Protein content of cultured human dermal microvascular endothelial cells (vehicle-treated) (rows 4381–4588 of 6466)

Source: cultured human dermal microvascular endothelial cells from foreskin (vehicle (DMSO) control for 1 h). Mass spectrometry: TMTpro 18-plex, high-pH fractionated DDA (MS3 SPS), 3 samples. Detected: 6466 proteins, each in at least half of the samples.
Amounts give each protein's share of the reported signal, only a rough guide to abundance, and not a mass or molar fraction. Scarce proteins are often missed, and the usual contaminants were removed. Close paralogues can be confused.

4381. TRAF6 [Q9Y4K3]  34 ppm
4382. BPGM [P07738]  34 ppm
4383. CIB1 [Q99828]  34 ppm
4384. STARD3NL [O95772]  33 ppm
4385. ATP6V1G1 [O75348]  33 ppm
4386. PRKD1 [Q15139]  33 ppm
4387. TMEM167B [Q9NRX6]  33 ppm
4388. UPP1 [Q16831]  33 ppm
4389. AP1G2 [O75843]  33 ppm
4390. MUL1 [Q969V5]  33 ppm
4391. DRAP1 [Q14919]  33 ppm
4392. TEP1 [Q99973]  33 ppm
4393. FADS2 [O95864]  33 ppm
4394. CDK5RAP2 [Q96SN8]  33 ppm
4395. ARMC10 [Q8N2F6]  33 ppm
4396. ZBTB10 [Q96DT7]  33 ppm
4397. PPP1CC [P36873]  33 ppm
4398. KDM5A [P29375]  33 ppm
4399. MAEA [Q7L5Y9]  33 ppm
4400. CMC2 [Q9NRP2]  33 ppm
4401. GK [P32189]  33 ppm
4402. SPRYD7 [Q5W111]  33 ppm
4403. DUS2 [Q9NX74]  33 ppm
4404. FCHSD1 [Q86WN1]  33 ppm
4405. TMEM128 [Q5BJH2]  33 ppm
4406. VPS4A [Q9UN37]  33 ppm
4407. BICD1 [Q96G01]  33 ppm
4408. SNX33 [Q8WV41]  33 ppm
4409. PRAG1 [Q86YV5]  33 ppm
4410. SYT1 [P21579]  33 ppm
4411. PDLIM2 [Q96JY6]  33 ppm
4412. POLR2G [P62487]  33 ppm
4413. MARS2 [Q96GW9]  33 ppm
4414. MANSC1 [Q9H8J5]  33 ppm
4415. ISCA1 [Q9BUE6]  33 ppm
4416. SPC24 [Q8NBT2]  33 ppm
4417. SAR1A [Q9NR31]  33 ppm
4418. SESTD1 [Q86VW0]  33 ppm
4419. MRPL21 [Q7Z2W9]  33 ppm
4420. DGAT1 [O75907]  33 ppm
4421. MRPL53 [Q96EL3]  33 ppm
4422. DNAJB2 [P25686]  33 ppm
4423. KCTD10 [Q9H3F6]  33 ppm
4424. PNO1 [Q9NRX1]  33 ppm
4425. CDK13 [Q14004]  33 ppm
4426. LUC7L [Q9NQ29]  32 ppm
4427. TMEM120A [Q9BXJ8]  32 ppm
4428. BSDC1 [Q9NW68]  32 ppm
4429. ITGA11 [Q9UKX5]  32 ppm
4430. SDSL [Q96GA7]  32 ppm
4431. PLEKHA1 [Q9HB21]  32 ppm
4432. TMEM126A [Q9H061]  32 ppm
4433. COMMD9 [Q9P000]  32 ppm
4434. SPPL2A [Q8TCT8]  32 ppm
4435. RAB31 [Q13636]  32 ppm
4436. MKLN1 [Q9UL63]  32 ppm
4437. PRKCD [Q05655]  32 ppm
4438. HMGN3 [Q15651]  32 ppm
4439. SMAP1 [Q8IYB5]  32 ppm
4440. UHRF2 [Q96PU4]  32 ppm
4441. TLE3 [Q04726]  32 ppm
4442. FLAD1 [Q8NFF5]  32 ppm
4443. DHRS7B [Q6IAN0]  32 ppm
4444. DYNLT1 [P63172]  32 ppm
4445. PHACTR4 [Q8IZ21]  32 ppm
4446. MAST4 [O15021]  32 ppm
4447. SRXN1 [Q9BYN0]  32 ppm
4448. CDK6 [Q00534]  32 ppm
4449. UCK2 [Q9BZX2]  32 ppm
4450. MOB3A [Q96BX8]  32 ppm
4451. TXLNG [Q9NUQ3]  32 ppm
4452. UBE2G2 [P60604]  32 ppm
4453. CTIF [O43310]  32 ppm
4454. CRELD2 [Q6UXH1]  32 ppm
4455. SCRN3 [Q0VDG4]  32 ppm
4456. PREPL [Q4J6C6]  32 ppm
4457. RAB2B [Q8WUD1]  32 ppm
4458. ENO2 [P09104]  32 ppm
4459. NSL1 [Q96IY1]  32 ppm
4460. TGFB1I1 [O43294]  32 ppm
4461. PSMG3 [Q9BT73]  32 ppm
4462. GDE1 [Q9NZC3]  32 ppm
4463. SSU72 [Q9NP77]  32 ppm
4464. TBCK [Q8TEA7]  32 ppm
4465. FARP2 [O94887]  32 ppm
4466. SIK3 [Q9Y2K2]  32 ppm
4467. CFAP36 [Q96G28]  32 ppm
4468. TOR4A [Q9NXH8]  32 ppm
4469. CHD8 [Q9HCK8]  32 ppm
4470. CDKN2AIPNL [Q96HQ2]  32 ppm
4471. PRPS2 [P11908]  31 ppm
4472. GALT [P07902]  31 ppm
4473. NSMCE3 [Q96MG7]  31 ppm
4474. GPAA1 [O43292]  31 ppm
4475. IFT20 [Q8IY31]  31 ppm
4476. NDE1 [Q9NXR1]  31 ppm
4477. INPP5K [Q9BT40]  31 ppm
4478. PHIP [Q8WWQ0]  31 ppm
4479. OTUD7B [Q6GQQ9]  31 ppm
4480. RBM15B [Q8NDT2]  31 ppm
4481. MRPL18 [Q9H0U6]  31 ppm
4482. ATR [Q13535]  31 ppm
4483. SEC14L2 [O76054]  31 ppm
4484. PFN2 [P35080]  31 ppm
4485. KIF20A [O95235]  31 ppm
4486. WASHC2C [Q9Y4E1]  31 ppm
4487. NUP42 [O15504]  31 ppm
4488. SDF2 [Q99470]  31 ppm
4489. TSPAN9 [O75954]  31 ppm
4490. SLC39A14 [Q15043]  31 ppm
4491. KIF21A [Q7Z4S6]  31 ppm
4492. LDAH [Q9H6V9]  31 ppm
4493. NIF3L1 [Q9GZT8]  31 ppm
4494. WARS2 [Q9UGM6]  31 ppm
4495. NCAPD3 [P42695]  31 ppm
4496. DCTN6 [O00399]  31 ppm
4497. ADAM15 [Q13444]  31 ppm
4498. SMURF2 [Q9HAU4]  31 ppm
4499. WDR6 [Q9NNW5]  31 ppm
4500. TMEM97 [Q5BJF2]  31 ppm
4501. DXO [O77932]  31 ppm
4502. ACTR1B [P42025]  31 ppm
4503. CCNY [Q8ND76]  31 ppm
4504. MRM3 [Q9HC36]  31 ppm
4505. GMPPB [Q9Y5P6]  31 ppm
4506. MINDY3 [Q9H8M7]  31 ppm
4507. MIOS [Q9NXC5]  31 ppm
4508. TNIP1 [Q15025]  31 ppm
4509. BET1L [Q9NYM9]  31 ppm
4510. TRAPPC2B [P0DI82]  31 ppm
4511. HPSE [Q9Y251]  31 ppm
4512. DUSP12 [Q9UNI6]  31 ppm
4513. RCL1 [Q9Y2P8]  31 ppm
4514. TCEAL3 [Q969E4]  31 ppm
4515. ATP5ME [P56385]  30 ppm
4516. COL5A1 [P20908]  30 ppm
4517. CRBN [Q96SW2]  30 ppm
4518. CFAP298 [P57076]  30 ppm
4519. CHUK [O15111]  30 ppm
4520. POM121C [A8CG34]  30 ppm
4521. RSBN1 [Q5VWQ0]  30 ppm
4522. GOLGA7 [Q7Z5G4]  30 ppm
4523. DOCK2 [Q92608]  30 ppm
4524. ARIH2 [O95376]  30 ppm
4525. VPS28 [Q9UK41]  30 ppm
4526. TMEM237 [Q96Q45]  30 ppm
4527. BPHL [Q86WA6]  30 ppm
4528. C8orf33 [Q9H7E9]  30 ppm
4529. ATP6V1C2 [Q8NEY4]  30 ppm
4530. ZMYM3 [Q14202]  30 ppm
4531. CHCHD4 [Q8N4Q1]  30 ppm
4532. HDAC6 [Q9UBN7]  30 ppm
4533. ENTR1 [Q96C92]  30 ppm
4534. FBXO30 [Q8TB52]  30 ppm
4535. MICAL3 [Q7RTP6]  30 ppm
4536. GPC1 [P35052]  30 ppm
4537. TANGO6 [Q9C0B7]  30 ppm
4538. MCAT [Q8IVS2]  30 ppm
4539. EHMT2 [Q96KQ7]  30 ppm
4540. NCOA5 [Q9HCD5]  30 ppm
4541. ITPKB [P27987]  30 ppm
4542. URI1 [O94763]  30 ppm
4543. GRB10 [Q13322]  30 ppm
4544. SAMD9L [Q8IVG5]  30 ppm
4545. TRMU [O75648]  30 ppm
4546. SLC35F2 [Q8IXU6]  30 ppm
4547. CGGBP1 [Q9UFW8]  30 ppm
4548. SLC25A22 [Q9H936]  30 ppm
4549. KIDINS220 [Q9ULH0]  30 ppm
4550. CLEC14A [Q86T13]  30 ppm
4551. VPS25 [Q9BRG1]  30 ppm
4552. PLVAP [Q9BX97]  30 ppm
4553. MDP1 [Q86V88]  30 ppm
4554. HSD17B7 [P56937]  30 ppm
4555. WRNIP1 [Q96S55]  30 ppm
4556. KIF13A [Q9H1H9]  30 ppm
4557. DOCK10 [Q96BY6]  30 ppm
4558. DTD1 [Q8TEA8]  30 ppm
4559. GET1 [O00258]  30 ppm
4560. KLHL22 [Q53GT1]  30 ppm
4561. ATG4B [Q9Y4P1]  30 ppm
4562. PLEKHG2 [Q9H7P9]  29 ppm
4563. RANBP10 [Q6VN20]  29 ppm
4564. RIN2 [Q8WYP3]  29 ppm
4565. C9orf78 [Q9NZ63]  29 ppm
4566. NFATC1 [O95644]  29 ppm
4567. CCDC92 [Q53HC0]  29 ppm
4568. CTNNA2 [P26232]  29 ppm
4569. LMBR1 [Q8WVP7]  29 ppm
4570. NME6 [O75414]  29 ppm
4571. CDC42EP5 [Q6NZY7]  29 ppm
4572. QPCTL [Q9NXS2]  29 ppm
4573. SULT1E1 [P49888]  29 ppm
4574. BRD3 [Q15059]  29 ppm
4575. RHOC [P08134]  29 ppm
4576. TMA16 [Q96EY4]  29 ppm
4577. USP3 [Q9Y6I4]  29 ppm
4578. TMX4 [Q9H1E5]  29 ppm
4579. CHLSN [Q9BRJ6]  29 ppm
4580. SETD2 [Q9BYW2]  29 ppm
4581. RFX3 [P48380]  29 ppm
4582. SCYL3 [Q8IZE3]  29 ppm
4583. LRMDA [Q9H2I8]  29 ppm
4584. DPF2 [Q92785]  29 ppm
4585. GRAMD1A [Q96CP6]  29 ppm
4586. ERF [P50548]  29 ppm
4587. HMG20A [Q9NP66]  29 ppm
4588. DES [P17661]  29 ppm